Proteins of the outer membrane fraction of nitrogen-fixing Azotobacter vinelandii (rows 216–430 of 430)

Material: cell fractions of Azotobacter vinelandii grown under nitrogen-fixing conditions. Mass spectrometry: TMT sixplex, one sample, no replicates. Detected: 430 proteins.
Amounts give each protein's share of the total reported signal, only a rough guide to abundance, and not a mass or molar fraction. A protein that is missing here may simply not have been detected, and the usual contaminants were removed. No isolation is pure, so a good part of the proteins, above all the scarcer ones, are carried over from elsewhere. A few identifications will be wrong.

Rank	Gene or accession	Name	Amount (ppm)
216	[locus_tag=Avin_15160]	electron-transferring-flavoprotein ubiquinone oxido-reductase	120
217	fadB1	fatty acid oxidation complex alpha subunit FadB	120
218	petB	Cytochrome b/b6	120
219	aspS	aspartyl-tRNA synthetase	120
220	[locus_tag=Avin_17870]	conserved hypothetical protein	120
221	[locus_tag=Avin_12560]	Response regulator RegA/PrrA/ActR type	120
222	pycA	pyruvate carboxylase subunit A	120
223	mpl	UDP-N-acetylmuramate:L-alanyl-gamma-D-glutamyl-meso-diaminopimelate ligase	120
224	lepA	GTP-binding protein LepA	120
225	leuB	3-isopropylmalate dehydrogenase, LeuB	120
226	purH	bifunctional phosphoribosylaminoimidazolecarboxamide formyltransferase	110
227	ppx	Exopolyphosphatase	110
228	[locus_tag=Avin_52000]	lipoprotein	110
229	lepB	signal peptidase I	110
230	engA	Small GTP-binding protein EngA	110
231	[locus_tag=Avin_11460]	HAD-superfamily hydrolase, subfamily IA, variant 3	110
232	cydR	Fnr-like negative transcriptional regulator of CydAB	110
233	[locus_tag=Avin_00110]	Glycyl-tRNA synthetase protein, alpha subunit	110
234	[locus_tag=Avin_13110]	Conserved hypothetical protein	110
235	topA	DNA topoisomerase I	110
236	pyrG	CTP synthase	110
237	[locus_tag=Avin_15420]	Aminotransferase, class I and II	110
238	[locus_tag=Avin_13620]	ygfZ-like protein	110
239	[locus_tag=Avin_06690]	conserved hypothetical protein	110
240	[locus_tag=Avin_14850]	Peptidase S49, SppA	110
241	[locus_tag=Avin_44410]	Aspartyl/Asparaginyl beta-hydroxylase family protein	110
242	scrY-1	sucrose porin	110
243	[locus_tag=Avin_04540]	conserved hypothetical protein	110
244	nifE	Nitrogenase MoFe cofactor biosynthesis protein NifE	110
245	suhB	Inositol-1-monophosphatase	110
246	nuoI	NADH-quinone oxidoreductase, chain I	110
247	panC	Pantoate-beta-alanine ligase	110
248	lpxC	UDP-3-0-acyl N-acetylglucosamine deacetylase	110
249	proA	Gamma-glutamyl phosphate reductase GPR	96
250	[locus_tag=Avin_18090]	conserved hypothetical protein	96
251	[locus_tag=Avin_29030]	Glycerol-3-phosphate dehydrogenase (NAD(P)-dependent)	96
252	lptB	LPS transport protein LptB	96
253	htpX	heat shock protein HtpX	96
254	[locus_tag=Avin_00220]	coproporphyrinogen III oxidase	96
255	nifN	nitrogenase MoFe cofactor biosynthesis protein NifN	96
256	[locus_tag=Avin_01060]	carbonic anhydrase	96
257	argS	arginyl-tRNA synthetase	96
258	[locus_tag=Avin_40260]	YfgL-like phosphoquinolipoprotein kinase	96
259	[locus_tag=Avin_27970]	Bacterial chemotaxis sensory transducer	96
260	algG	Mannuronan C-5-Epimerase	94
261	glcF	Glycolate oxidase iron-sulfur subunit, glcF	94
262	valS	valyl-tRNA synthetase	94
263	[locus_tag=Avin_25770]	heat shock Hsp20 protein	94
264	purB	Adenylosuccinate lyase	93
265	cysI	Sulfite reductase, beta subunit (hemoprotein)	93
266	[locus_tag=Avin_35360]	Alkyl hydroperoxide reductase/ Thiol specific antioxidant/ Mal allergen	90
267	[locus_tag=Avin_15600]	conserved hypothetical protein	88
268	agaA	Agarase	88
269	tldD	Peptidase U62, modulator of DNA gyrase activity	87
270	nifM	Nitrogen fixation cis-trans peptidyl prolyl isomerase, NifM	84
271	murG	undecaprenyldiphospho-muramoylpentapeptide beta-N-acetylglucosaminyltransferase	84
272	[locus_tag=Avin_24370]	methyl accepting chemotaxis sensory transducer	82
273	leuC	3-isopropylmalate dehydratase large subunit LeuC	82
274	[locus_tag=Avin_34070]	ATP-NAD kinase protein	81
275	talB-2	transaldolase	81
276	nusB	transcription antitermination factor NusB	80
277	dapB	dihydrodipicolinate reductase	80
278	hisC	histidinol-phosphate aminotransferase, HisC	79
279	pheT	phenylalanyl-tRNA synthetase, beta subunit	78
280	metG	methionyl-tRNA synthetase, class Ia	78
281	[locus_tag=Avin_45100]	MscS Mechanosensitive ion channel protein	78
282	[locus_tag=Avin_22590]	Molybdenum-pterin binding domain protein	77
283	hom	homoserine dehydrogenase	77
284	ubiG	Ubiquinone biosynthesis O-methyltransferase	77
285	[locus_tag=Avin_51550]	multidrug efflux pump membrane fusion protein	76
286	gerC	Trans-hexaprenyltranstransferase	76
287	[locus_tag=Avin_39080]	arsC family protein	75
288	[locus_tag=Avin_20660]	MoaA, NifB, PqqE, radical SAM superfamily protein	75
289	murF	UDP-N-acetylmuramoylalanyl-D-glutamyl-2, 6-diaminopimelate-D-alanyl-D-alanyl ligase	74
290	minC	septum site-determining protein MinC	73
291	purL	phosphoribosylformylglycinamidine synthase	73
292	rnfE1	Electron transport complex, RnfABCDGE type, E subunit	73
293	rnfD1	Electron transport complex, RnfABCDGE type, D subunit	73
294	hslU	heat shock protein HslU	72
295	pta-1	phosphate acetyltransferase	72
296	acoA	acetoin:2,6-dichlorophenolindophenol oxidoreductase alpha subunit, AcoA	71
297	[locus_tag=Avin_37630]	hypothetical protein	70
298	[locus_tag=Avin_40850]	ATP-dependent protease	70
299	comL	competence protein ComL	70
300	[locus_tag=Avin_47030]	Conserved hypothetical protein, LemA family	70
301	glnS	glutaminyl-tRNA synthetase	70
302	prpC	2-methylcitrate synthase	68
303	[locus_tag=Avin_29620]	hydroxyacylglutathione hydrolase	68
304	hexR-1	transcriptional regulatory protein, RpiR family	67
305	[locus_tag=Avin_46790]	phosphotransferase	67
306	[locus_tag=Avin_44460]	Conserved hypothetical protein	65
307	[locus_tag=Avin_25220]	3-hydroxybutyryl-CoA dehydrogenase	64
308	glcE	glycolate oxidase FAD binding subunit , glcE	64
309	[locus_tag=Avin_29210]	conserved hypothetical protein	64
310	dadA	D-amino acid dehydrogenase, small subunit	64
311	[locus_tag=Avin_05660]	conserved hypothetical protein	64
312	[locus_tag=Avin_41520]	Ribose-phosphate pyrophosphokinase	63
313	murD	UDP-N-acetylmuramoylalanine--D-glutamate ligase	63
314	[locus_tag=Avin_10490]	potassium proton antiporter	63
315	[locus_tag=Avin_28710]	ABC transporter, ATP binding component	62
316	parB	chromosome partition ParB	62
317	dksA	RNA polymerase binding protein DksA	62
318	[locus_tag=Avin_16740]	conserved hypothetical protein	61
319	nifZ	nitrogen fixation protein NifZ	60
320	[locus_tag=Avin_41270]	Peptidase M48, Ste24p family	60
321	aroG	Phospho-2-dehydro-3-deoxyheptonate aldolase, subtype 1	60
322	cheA	Chemotaxis sensory histidine protein kinase	59
323	[locus_tag=Avin_48690]	Rhodanese-like protein with Ankyrin repeat	59
324	[locus_tag=Avin_14680]	Glycerophosphoryl diester phosphodiesterase	59
325	cysH	Phosphoadenosine phosphosulfate reductase CysH-type	58
326	fliF	flagellar M-ring protein	57
327	[locus_tag=Avin_29680]	ABC transporter, ATP binding component	57
328	cbrB	sigma54-dependent response regulator, CbrB	57
329	truB	tRNA pseudouridine synthase B	57
330	[locus_tag=Avin_20770]	Squalene/phytoene synthase	57
331	cmk	cytidylate kinase	56
332	bioB	Biotin synthase	56
333	aroE	Shikimate/quinate 5-dehydrogenase	56
334	iscU	Iron-sulfur cluster assembly scaffold protein	56
335	metF	5,10-methylenetetrahydrofolate reductase	55
336	hisA	Phosphoribosylformimino-5-aminoimidazole carboxamide ribotide isomerase	55
337	iscA	Iron-sulfur biogenesis protein	54
338	hemL	glutamate-1-semialdehyde-2,1-aminomutase	54
339	[locus_tag=Avin_04680]	Rhodanese-like protein	54
340	rhlB	ATP-dependent RNA helicase RhlB	54
341	[locus_tag=Avin_41490]	Conserved hypothetical protein	54
342	prfB	peptide chain release factor 2	53
343	[locus_tag=Avin_34840]	ABC transporter, ATP-binding protein	53
344	[locus_tag=Avin_45150]	universal stress protein	53
345	[locus_tag=Avin_16790]	Secretion protein, HlyD family	52
346	[locus_tag=Avin_41340]	conserved hypothetical protein	52
347	dnaA	Bacterial chromosomal replication initiator protein DnaA	52
348	csd1	CRISPR-associated protein Csd1	51
349	aglA-2	Alpha-glucosidase	51
350	[locus_tag=Avin_02170]	conserved hypothetical protein	51
351	fabD	malonyl CoA-acyl carrier protein transacylase	50
352	[locus_tag=Avin_40020]	Oxidoreductase FAD/NAD(P)-binding	50
353	[locus_tag=Avin_11240]	PhoH-like protein	50
354	[locus_tag=Avin_38910]	bacterial surface antigen (D15)	50
355	map	methionine aminopeptidase, type I	49
356	tolB	Beta propeller TolB	49
357	lolD	lipoprotein-releasing ABC transporter	49
358	[locus_tag=Avin_09110]	conserved hypothetical protein	48
359	[locus_tag=Avin_36940]	conserved hypothetical protein	48
360	nuoE	NADH-ubiquinone oxidoreductase, chain E	47
361	ackA-1	acetate kinase	46
362	[locus_tag=Avin_14150]	soluble lytic murein transglycosylase	45
363	prfC	peptide chain release factor 3	45
364	hisZ	ATP phosphoribosyl transferase regulatory subunit	44
365	hemN	oxygen-independent coproporphyrinogen III oxidase	44
366	ileS	isoleucyl-tRNA synthetase	44
367	ilvM	RelA/SpoT protein	43
368	alg8	alginate biosynthesis protein Alg8	42
369	[locus_tag=Avin_06640]	ABC transporter, ATP-binding component	42
370	hisS	histidyl-tRNA synthetase	41
371	[locus_tag=Avin_46210]	ribose-phosphate pyrophosphokinase	41
372	[locus_tag=Avin_46060]	histidine triad (HIT) family protein	39
373	[locus_tag=Avin_26310]	Alpha/beta hydrolase fold protein	38
374	hisC2	histidinol-phosphate aminotransferase	37
375	ccmE	Cytochrome c-type biogenesis protein CcmE	37
376	[locus_tag=Avin_03450]	conserved hypothetical protein	37
377	pheS	phenylalanyl-tRNA synthetase, alpha subunit	37
378	ubiE	Ubiquinone/menaquinone biosynthesis methyltransferase	36
379	leuA	Bacterial 2-isopropylmalate synthase	36
380	[locus_tag=Avin_15980]	Glycosyl transferase, family 2	36
381	ruvA	holliday junction DNA helicase RuvA	35
382	glmU	UDP-N-acetylglucosamine pyrophosphorylase	35
383	dsbA	Thiol:disulfide interchange protein DsbA	34
384	rfbC	dTDP-4-dehydrorhamnose 3,5-epimerase	34
385	gapB	glyceraldehyde-3-phosphate dehydrogenase	34
386	[locus_tag=Avin_20690]	conserved hypothetical protein	33
387	nadA	quinolinate synthetase complex, A subunit	33
388	[locus_tag=Avin_14540]	beta-N-acetyl-D-glucosaminidase	33
389	[locus_tag=Avin_45160]	Conserved hypothetical protein	33
390	motC	flagellar motor protein	33
391	estC	Carboxylesterase EstC	33
392	mhpR	Bacterial regulatory protein, IclR family	33
393	dxs-2	1-deoxy-D-xylulose-5-phosphate synthase	33
394	cobW	Cobalamin synthesis protein	32
395	algX	alginate biosynthesis protein AlgX	31
396	[locus_tag=Avin_18600]	conserved hypothetical protein	31
397	pstS	Phosphate-binding protein PstS	31
398	[locus_tag=Avin_07490]	YjeF-related, C-terminal carbohydrate kinase domain-containing protein	31
399	[locus_tag=Avin_12730]	conserved hypothetical protein	30
400	spuB	putative glutamine synthetase	30
401	algR	encystment and alginate biosynthesis response regulator	30
402	[locus_tag=Avin_18190]	conserved hypothetical protein	29
403	acnA	aconitate hydratase 1	29
404	[locus_tag=Avin_27300]	Transcriptional regulator, LacI family	28
405	[locus_tag=Avin_13370]	MutT/ NUDIX family protein	28
406	iscR	Iron-sulphur cluster assembly transcription factor IscR	26
407	ilvA	Threonine dehydratase	25
408	[locus_tag=Avin_33160]	Glutamine amidotransferase class-I protein	25
409	[locus_tag=Avin_27080]	PHB de-polymerase	25
410	parC	DNA topoisomerase IV, A subunit	25
411	[locus_tag=Avin_13960]	Glycosyl transferase, family 51	23
412	cysE2	Serine O-acetyltransferase	23
413	[locus_tag=Avin_39220]	ABC transporter	23
414	[locus_tag=Avin_05190]	Transcriptional regulatory protein, GntR family	22
415	tyrS	tyrosyl-tRNA synthetase	22
416	pheA	Chorismate mutase, gamma, beta and epsilon proteobacteria/ Prephenate dehydratase	21
417	hepA	RNA polymerase-associated protein HepA	21
418	coaD	phosphopantetheine adenylyltransferase	20
419	hemA	glutamyl-tRNA reductase	19
420	[locus_tag=Avin_20380]	FAD-dependent oxidoreductase	18
421	rpiA-2	Ribose 5-phosphate isomerase	18
422	[locus_tag=Avin_04110]	hypothetical protein	17
423	[locus_tag=Avin_39750]	D-isomer specific 2-hydroxyacid dehydrogenase	16
424	[locus_tag=Avin_43660]	D-isomer specific 2-hydroxyacid dehydrogenase	15
425	[locus_tag=Avin_49080]	Aldehyde dehydrogenase	15
426	[locus_tag=Avin_32790]	Transcriptional regulator MarR family protein	15
427	hflX	GTP-binding protein HflX	13
428	colR	response regulator, transcriptional regulatory protein (two-component), ColR	12
429	folC	Folylpolyglutamate synthetase protein	7.8
430	relA	guanosine 3,5-bis-pyrophosphate (ppGpp) synthetase, RelA/SpoT protein	3.3